# Ublcp1 – Ubiquitin-like domain-containing CTD phosphatase 1, Mus musculus [Q8BGR9]

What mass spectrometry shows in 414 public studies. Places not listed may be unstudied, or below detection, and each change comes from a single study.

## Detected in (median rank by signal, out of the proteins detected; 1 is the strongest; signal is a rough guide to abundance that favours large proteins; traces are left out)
- marginal zone B cells — #490 of 4900 (1 study)
- splenic marginal zone B cells — #490 of 4900 (1 study)
- spermatocytes — #650 of 7000 (1 study)
- spleen B cells — #610 of 5900 (2 studies, 520 to 700)
- B cells — #860 of 6000 (3 studies, 700 to 3200)
- nucleus pulposus — #810 of 4300 (1 study)
- activated B cells — #1200 of 7800 (2 studies, 1100 to 1300)
- forebrain excitatory neurons — #960 of 4700 (1 study)
- neural retina — #1200 of 6200 (2 studies, 1000 to 1400)
- round spermatids — #1200 of 6100 (2 studies, 820 to 1700)
- forearm bone — #1400 of 6400 (1 study)
- spleen — #1400 of 6300 (12 studies, middle half 1200 to 1600)
- femur — #1400 of 6200 (1 study)
- pelvis — #1400 of 6100 (1 study)
- CLU177 cells — #1200 of 4100 (1 study)
- testis — #1400 of 5500 (8 studies, middle half 1200 to 2000)
- E0771 cells — #1500 of 6000 (1 study)
- pancreatic cancer organoids — #1400 of 5100 (1 study)
- peripheral nerve — #1100 of 2900 (1 study)
- MIN6 cells — #1900 of 8300 (1 study)
- retina — #1400 of 4500 (11 studies, middle half 1100 to 1700)
- muscle stem cells — #1600 of 5900 (2 studies, 1500 to 1600)
- cortex — #1700 of 6700 (1 study)
- midbrain — #1500 of 5100 (1 study)
- C2C12 cells — #1600 of 6100 (2 studies, 1400 to 1900)
- head — #1600 of 5800 (1 study)
- reticulocytes — #950 of 2000 (1 study)
- oocytes — #1300 of 3600 (3 studies, 750 to 2100)
- glomeruli — #2300 of 9700 (1 study)
- ovary — #2000 of 6900 (2 studies, 1500 to 2400)
- gastruloids — #1700 of 5000 (1 study)
- inhibitory forebrain neurons — #1500 of 3800 (1 study)
- B16 cells — #1800 of 5600 (1 study)
- dorsal root ganglion — #2300 of 8800 (2 studies, 2000 to 2500)
- brain endothelial cells — #2100 of 7200 (1 study)
- cerebellum — #1900 of 6000 (7 studies, 1100 to 2700)
- podocytes — #2100 of 7400 (1 study)
- microglia — #2000 of 6300 (7 studies, 1400 to 3200)
- neural stem cells — #1900 of 6000 (2 studies, 1600 to 2200)
- colon — #2100 of 7500 (5 studies, 1800 to 2900)
- retinal progenitor cells — #1700 of 4700 (1 study)
- cardiac outflow tract — #2000 of 6200 (1 study)
- embryo — #1900 of 5400 (2 studies, 1800 to 1900)
- neocortex — #1800 of 5100 (1 study)
- iKras PDAC cells — #1800 of 5100 (1 study)
- bone marrow — #2200 of 7600 (2 studies, 2200 to 2300)
- kidney glomerulus — #2400 of 8800 (1 study)
- neuroblastoma tumor — #2400 of 8200 (2 studies, 2100 to 2600)
- alveolar type 2 cells — #1600 of 3700 (1 study)
- NIH-3T3 cells — #1800 of 4900 (5 studies, 1500 to 3100)
- paw skin — #2200 of 6900 (2 studies, 1900 to 2500)
- lung neutrophils — #1700 of 4000 (2 studies, 1500 to 1800)
- small cell lung cancer cells — #2000 of 5700 (1 study)
- embryonic cerebral cortex — #2100 of 6200 (2 studies, 1800 to 2400)
- MEF cells — #2000 of 5100 (1 study)
- embryonic fibroblasts — #2200 of 6400 (17 studies, middle half 1800 to 2600)
- anterior presomitic mesoderm — #2400 of 7500 (1 study)
- B16-F10 cells — #2400 of 7400 (1 study)
- mammary xenograft tumor (Homo sapiens with Mus musculus) — #2500 of 8100 (1 study)
- somites — #2400 of 7500 (1 study)
- heart left ventricle — #2000 of 5100 (2 studies, 1100 to 2800)
- peritoneal exudate cells — #1900 of 4700 (1 study)
- C2C12 myoblasts — #1200 of 1700 (1 study)
- Hepa 1-6 cells — #2200 of 6100 (2 studies, 1800 to 2700)
- spermatogonia — #2200 of 5900 (2 studies, 1300 to 3200)
- lymph node T cells — #2400 of 7000 (1 study)
- embryo head — #2500 of 7400 (1 study)
- primary myoblasts — #2300 of 6000 (1 study)
- bone marrow pro/pre-B cells — #1900 of 4200 (1 study)
- natural killer cells — #2000 of 4600 (1 study)
- thymus — #2600 of 7900 (2 studies, 2300 to 2900)
- activated CD4+ T cells — #2000 of 4600 (2 studies, 1700 to 2300)
- mammary tumor cells — #1600 of 2800 (2 studies, 1500 to 1600)
- blood myeloid cells — #2300 of 6000 (1 study)
- sciatic nerve — #2200 of 5500 (6 studies, 1100 to 3200)
- RAW264.7 cells — #2200 of 5300 (3 studies, 1800 to 3400)
- LLC cells — #2300 of 5500 (1 study)
- calvaria — #2100 of 4600 (1 study)
- calvarial osteoblasts — #2200 of 4800 (1 study)
- RAW264.7 cells (Mus musculus with Streptococcus suis) — #1700 of 2800 (1 study)
- forebrain — #2700 of 7600 (1 study)
- CGR8 cells — #2400 of 6000 (1 study)
- spinal cord macrophages — #2900 of 8400 (1 study)
- lung — #2500 of 6300 (13 studies, middle half 2000 to 3100)
- NSC-34 cells — #2500 of 6300 (1 study)
- tenocytes — #2500 of 6200 (1 study)
- AML12 cells — #2400 of 5800 (2 studies, 2300 to 2500)
- mIMCD3 cells — #2400 of 5500 (1 study)
- LM3 cells — #2400 of 5800 (1 study)
- posterior presomitic mesoderm — #2800 of 7400 (1 study)
- thalamus — #3000 of 8800 (1 study)
- subcutaneous adipose tissue — #3000 of 8700 (1 study)
- naive CD4+ T cells — #2100 of 4200 (2 studies, 1900 to 2300)
- Neuro-2a cells — #2800 of 7200 (2 studies, 2400 to 3200)
- diaphragm — #2600 of 6100 (1 study)
- hypothalamus — #2600 of 6300 (5 studies, 2000 to 3300)
- splenic red pulp macrophages — #2700 of 6400 (1 study)
- glomerulus — #2600 of 6100 (3 studies, 2000 to 3700)
- cortical neurons — #2700 of 6200 (4 studies, 2200 to 4700)
- embryonic stem cells — #2400 of 5000 (24 studies, middle half 2100 to 2700)
- late 2-cell embryo — #2400 of 5200 (2 studies, 2100 to 2800)
- peritoneal mast cells — #2300 of 4700 (1 study)
- hippocampal neurons — #2900 of 7300 (2 studies, 2400 to 3400)
- MH22a cells — #2700 of 6300 (1 study)
- sublingual gland — #2100 of 3900 (1 study)
- pancreas — #2900 of 7400 (2 studies, 2600 to 3200)
- late 1-cell embryo — #2500 of 5200 (2 studies, 1800 to 3100)
- kidney — #2600 of 5900 (17 studies, middle half 2200 to 3000)
- nucleus accumbens — #2500 of 5400 (1 study)
- cultured microglia — #2900 of 7000 (1 study)
- synovial fluid cells — #1900 of 3100 (1 study)
- large intestine — #3000 of 7300 (1 study)
- muscle — #2100 of 3500 (2 studies, 1900 to 2200)
- MII oocytes — #2600 of 5200 (2 studies, 2400 to 2700)
- pluripotent stem cells — #3000 of 7000 (1 study)
- naive CD8+ T cells — #2500 of 4700 (2 studies, 2200 to 2800)
- brain — #2800 of 5900 (30 studies, middle half 2400 to 3300)
- thoracic aorta — #3200 of 7900 (1 study)
- stomach — #3200 of 7700 (2 studies, 2200 to 4200)
- fibroblasts — #3300 of 7900 (1 study)
- jejunum — #3200 of 7600 (2 studies)
- CD4+ T cells — #3100 of 7100 (5 studies, 2000 to 3700)
- skeletal muscle — #2300 of 3700 (8 studies, middle half 2000 to 2400)
- blastocyst — #2700 of 5200 (2 studies, 2500 to 2800)
- visceral adipose tissue — #3000 of 6300 (2 studies, 2300 to 3600)
- soleus muscle — #2600 of 5000 (3 studies, 2500 to 3300)
- pericytes — #2600 of 5000 (1 study)
- mini-oocytes — #3000 of 6000 (1 study)
- full-grown oocytes — #2200 of 3400 (1 study)
- bEnd.3 cells — #2800 of 5300 (2 studies, 2500 to 3100)
- liver — #2900 of 5700 (51 studies, middle half 2600 to 3200)
- spleen T cells — #2200 of 3300 (1 study)
- spinal cord stem cell cultures — #2700 of 4900 (1 study)
- quadriceps muscle — #2500 of 4200 (2 studies, 1800 to 3200)
- astrocytes — #3100 of 6100 (1 study)
- lung tumor — #2800 of 5000 (2 studies, 2600 to 2900)
- hepatoma cells — #3600 of 8600 (1 study)
- bone marrow neutrophils — #2600 of 4200 (1 study)
- Hoxb8-derived macrophages — #2800 of 5100 (2 studies, 2200 to 3500)
- submandibular gland — #2500 of 3900 (1 study)
- mast cells — #3200 of 6600 (1 study)
- hippocampus — #3000 of 5800 (18 studies, middle half 2500 to 3600)
- intestinal crypts — #2600 of 4100 (1 study)
- left ventricle — #2800 of 5000 (2 studies, 2700 to 3000)
- forepaw — #2400 of 3500 (1 study)
- mesangial cells — #2400 of 3500 (1 study)
- striatum — #3500 of 7200 (4 studies, 2300 to 4300)
- colon epithelial cells — #3100 of 5800 (4 studies, 3000 to 4100)
- ML-1 cells — #3500 of 7000 (1 study)
- heart — #2900 of 4900 (11 studies, middle half 2500 to 3200)
- cortical cultures (Mus musculus with Human alphaherpesvirus 1) — #2600 of 4100 (1 study)
- C2C12 myotubes — #3100 of 5400 (2 studies, 2000 to 4100)
- pancreatic cancer cells — #3500 of 7100 (1 study)
- intestine — #3700 of 7600 (3 studies, 2500 to 4000)
- cortical cultures — #2700 of 4200 (1 study)
- GT1-7 cells — #2600 of 3700 (1 study)
- pancreatic islets — #3600 of 7200 (4 studies, 2400 to 4400)
- cerebral cortex — #3500 of 6700 (8 studies, middle half 2300 to 4200)
- gastrocnemius muscle — #2700 of 4100 (3 studies, 2100 to 2900)
- gonadal adipose tissue — #3400 of 6400 (1 study)
- CD8+ T cells — #3600 of 7100 (7 studies, 2200 to 4600)
- prefrontal cortex — #3400 of 6200 (3 studies, 2500 to 4100)
- intestinal epithelial cells — #3700 of 7300 (1 study)
- cortical neurons (Mus musculus with West Nile virus) — #3100 of 4800 (1 study)
- small intestine — #3400 of 6000 (2 studies)
- immortalized bone marrow-derived macrophages — #2900 of 4400 (1 study)
- peritoneal macrophages — #3600 of 6800 (1 study)
- gonadal white adipocytes — #3900 of 7600 (1 study)
- brown adipose tissue — #3500 of 6300 (2 studies, 3200 to 3800)
- cortical GFP-negative cells — #3000 of 4700 (1 study)
- liver sinusoidal endothelial cells — #3600 of 6500 (1 study)
- subcutaneous white adipose tissue — #3500 of 6100 (3 studies, 2100 to 3600)
- IMG microglial cells — #4000 of 7700 (2 studies, 3700 to 4300)
- Th2 cells — #3800 of 7100 (1 study)
- adipose tissue — #3700 of 6500 (1 study)
- activated splenocytes — #3300 of 5000 (1 study)
- cortical astrocytes — #3700 of 6500 (1 study)
- BV-2 cells — #3900 of 7100 (2 studies, 3900 to 4000)
- skin fibroblasts — #3400 of 5400 (1 study)
- preosteoclasts — #3500 of 5600 (1 study)
- bone marrow-derived macrophages — #3900 of 6500 (3 studies, 3800 to 4100)
- proximal colon — #3700 of 5900 (1 study)
- lung fibroblasts — #4100 of 7100 (1 study)
- Th17 cells — #3800 of 6000 (1 study)
- T cells — #3500 of 5100 (2 studies, 2700 to 4200)
- kidney tubules — #3800 of 6100 (2 studies, 3500 to 4200)
- distal colon — #3800 of 6000 (1 study)
- epididymal white adipose tissue — #3900 of 6200 (3 studies, 2600 to 4200)
- primary neurons — #4800 of 9200 (1 study)
- ileum — #3900 of 6100 (1 study)
- MutuDC cells — #4000 of 6400 (1 study)
- BMA3.1A7 cells — #3800 of 5500 (1 study)
- lung adenocarcinoma cells — #3800 of 5500 (1 study)
- N9 microglia — #4200 of 6300 (1 study)

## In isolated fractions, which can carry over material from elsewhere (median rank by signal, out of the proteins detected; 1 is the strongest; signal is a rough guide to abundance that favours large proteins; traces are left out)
- retina outer nuclear layer, outer nuclear layer — #700 of 3200 (1 study)
- retina photoreceptor segments, photoreceptor segments — #790 of 3000 (1 study)
- brain microvessels, microvascular fragments — #1500 of 9100 (1 study)
- embryonic stem cells, chromatin — #1600 of 7900 (1 study)
- cerebral cortex, cytosol — #1600 of 8200 (1 study)
- stem cells, chromatin — #1200 of 4300 (1 study)
- hippocampus, cytosol — #1900 of 7800 (1 study)
- C2C12 cells, cytoplasm — #1900 of 6900 (1 study)

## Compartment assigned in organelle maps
- cytoplasm (UniProt gives nucleus) — liver

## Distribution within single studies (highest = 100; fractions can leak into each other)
- spleen 100, thymus 6, lung 3
- microglia 100, cultured microglia 26, BV-2 cells 13
- spleen 100, skeletal muscle 85, bone marrow 84, brain 79, down to stomach 36
- dorsal spinal cord 100, dorsal root ganglion 93, paw skin 62, sciatic nerve 44
- fractions of neural stem cells: cytosol 100, whole 51, nucleus 13

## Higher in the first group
- trametinib plus nintedanib (3 days) vs untreated [secreted proteins in concentrated culture supernatant of mouse 9091 pancreatic cancer cells]: 2.2x (n=3)
- trametinib plus nintedanib (7 days) vs untreated [secreted proteins in concentrated culture supernatant of mouse 9091 pancreatic cancer cells]: 1.6x (n=3)
- Eif4a1 knockout vs wild type [splenic B cells from Cd23-cre mice activated for 24 h on CD40L-expressing feeder cells with IL-4]: 1.8x (n=3)
- Myc knockout vs control [splenic follicular B cells from mice, sorted and activated in culture with anti-IgM and IL-4 for 24 h]: 1.5x (n=3)
- rapamycin vs no rapamycin, both with anti-IgM + anti-CD40 + IL-4 [primary B cells from mouse lymph nodes, activated in culture]: 1.7x (n=3)
- Compound 27 Elovl1 inhibitor (5 days) vs vehicle [cytoplasmic fraction of bone marrow cells from INR leukemic mice co-cultured with bone marrow endothelial cells]: 1.8x (n=3)
- Compound 27 Elovl1 inhibitor (7 days) vs vehicle [membrane fraction of bone marrow cells from INR leukemic mice co-cultured with bone marrow endothelial cells]: 2.3x (n=3)
- leukemia with heterozygous mutant IL7R vs control pro/pre-B cells [sorted CD45-intermediate B220-intermediate IgM-negative pro- and pre-B cell precursors from bone marrow of mice]: 2.9x (n=3)
- Dot1l knockout vs wild type [mouse CD8 T cells activated and expanded in culture for 8 days]: 2x (n=4)
- SGC-0946 vs DMSO [mouse CD8 T cells activated and expanded in culture for 8 days]: 2.1x (n=4)
- C. rodentium-attached vs non-attached cells, wild-type infection at 6 dpi [EpCAM+ colonic epithelial cells sorted from distal colon of C57BL/6 mice]: 1.5x (n=3)
- C. rodentium-attached vs non-attached cells, CRM12 infection at 6 dpi [EpCAM+ colonic epithelial cells sorted from distal colon of C57BL/6 mice]: 1.3x (n=3)
- 96 h vs 0 h [mouse embryonic stem cell-derived gastruloids]: 1.5x (n=3)
- 120 h vs 0 h [mouse embryonic stem cell-derived gastruloids]: 1.7x (n=3)
- LPS (24 h) vs untreated, in Kdm5b knockout cells [immortalized adult-derived mouse microglial (IMG) cells]: 1.5x (n=3)
- transfected Kdo2-lipid A (1 ng/mL, 24 h) vs untreated [immortalized bone-marrow-derived macrophages from mice]: 2.1x (n=3)
- 32 °C vs 37 °C, both in 350 mOsm/l medium [quiescent primary lung fibroblasts from mice, grown to confluence in culture]: 2.5x (n=2)
- Neisseria OMVs (50 µg/mL, 24 h) vs PBS [mouse macrophages in culture]: 1.7x (n=3)
- Ndufs4 knockout vs non-targeting control [allograft tumors of mouse melanoma cells grown in C57BL/6 mice]: 1.4x (n=4)

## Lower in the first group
- LPS + IL-4 stimulation vs naive [primary B cells from mouse lymph nodes, activated in culture]: 2.7x (n=3)
- activated vs naive [primary B cells from mouse lymph nodes]: 1.8x (n=3)
- LPS and IL-4 (24 h) vs naive [CD19+ B cells sorted from lymph nodes of adult C57BL/6 mice]: 2.5x (n=3)
- anti-CD40 (40 h) vs naive [B cells purified from lymph nodes of adult C57BL/6 mice]: 1.8x (n=3)
- anti-CD40 + IL-4 (40 h) vs naive [B cells purified from lymph nodes of adult C57BL/6 mice]: 6.8x (n=3)
- anti-IgM (40 h) vs naive [B cells purified from lymph nodes of adult C57BL/6 mice]: 5.9x (n=3)
- anti-IgM + anti-CD40 (40 h) vs naive [B cells purified from lymph nodes of adult C57BL/6 mice]: 7.5x (n=3); this study has 2 more such comparisons
- GATA-2 -77 enhancer mutant vs wild type [FACS-sorted blood progenitor cells from mice]: 2.8x (n=3)
- Candida albicans infection (5 days) vs PBS injection [flow-sorted bone marrow neutrophils of adult mice]: 2x (n=3)
- CD3/CD28 activation for 24 h vs non-stimulated, empty vector [primary CD4+ T cells from mice transduced with an empty vector]: 1.8x (n=4)
- CD3/CD28 activation for 48 h vs non-stimulated, empty vector [primary CD4+ T cells from mice transduced with an empty vector]: 2.8x (n=4)
- CD3/CD28 stimulation for 48 h vs not stimulated, Foxk1 knockout [CD8+ T cells from wild-type mice]: 1.9x (n=4)
- SCF (1 h) vs vehicle [ex vivo lumbar dorsal root ganglia of adult male C57BL/6 mice]: 1.5x (n=5)
- CYLD-deficient vs wild-type, day 3 of reprogramming [mouse embryonic fibroblasts and early iPSC colonies during reprogramming with Yamanaka factors]: 2.5x (n=3)
- CYLD-deficient vs wild-type, day 4 of reprogramming [mouse embryonic fibroblasts and early iPSC colonies during reprogramming with Yamanaka factors]: 2.9x (n=3)
- 48 h of epiblast-like cell induction vs untreated [mouse embryonic stem cells (E14TG2a) differentiated towards epiblast-like cells]: 1.5x (n=4)
- epiblast-like stem cells (72 h) vs 2iL ground state [mouse E14Tg2a embryonic stem cells]: 1.6x (n=3)
- 2iL to serum/LIF for 1 day vs 2iL [mouse E14Tg2a embryonic stem cells]: 1.9x (n=3)
- 2iL to serum/LIF for 3 days vs 2iL [mouse E14Tg2a embryonic stem cells]: 1.8x (n=3)
- heterozygous Chchd10 mutant knock-in vs wild type [heart tissue of mice]: 1.5x (n=4)
- TGFB1 vs untreated, in wild-type hepatocytes [conditioned medium (secretome) of cultured wild-type mouse hepatocytes]: quantified only in WT control (n=4)
- IL-4 and IL-33 vs untreated [cultured primary mouse mast cells]: 2.2x (n=4)
- IgE, IL-4 and IL-33 vs untreated [cultured primary mouse mast cells]: 2.1x (n=4)
- osmotic stress (sucrose 450 mosm/L, 24 h) vs control medium, both Bpgm knockdown [mouse embryonic fibroblast (MEF) cells]: 1.5x (n=5)
- postnatal day 5 vs day 2 [oocytes isolated from mouse ovaries]: 1.5x (n=6)
- postnatal day 15 vs day 10 [oocytes isolated from mouse ovaries]: 2x (n=6)
- postnatal day 21 vs day 15 [oocytes isolated from mouse ovaries]: 1.9x (n=6)

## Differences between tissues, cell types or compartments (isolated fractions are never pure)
- cerebellum vs frontal cortex [Mus musculus]: 1.8x higher (n=8)
- kidney vs brain [Mus musculus]: 1.3x lower (n=2)
- kidney vs liver, ZT7 [Mus musculus nuclear extract]: 2x higher (n=3)
- liver vs brain [Mus musculus]: 1.4x lower (n=2)
- lung vs liver, ZT7 [Mus musculus nuclear extract]: 3.7x higher (n=3)
- mesangial cells vs endothelial cells [Mus musculus]: 1.7x higher (n=5)
- nucleus vs whole cell input [mouse neural stem cells]: 3.9x lower (n=4)
- nucleus vs cytosol [mouse neural stem cells]: 7.5x lower (n=4)
- pDC vs cDC1 [Mus musculus]: 1.7x lower (n=4)
- pDC vs cDC2 [Mus musculus]: 1.6x lower (n=4)
- thymus vs spleen [Mus musculus]: 16x lower (n=3)